== APZ42_005620 (40S ribosomal protein S27a), Daphnia magna ==

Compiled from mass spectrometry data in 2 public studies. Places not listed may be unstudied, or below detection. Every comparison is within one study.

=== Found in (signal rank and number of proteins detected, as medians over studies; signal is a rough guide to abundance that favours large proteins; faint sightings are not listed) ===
- whole organism — #400 of 2300 (1 study)
- gut — #950 of 5000 (1 study)
- whole body — #1200 of 4400 (1 study)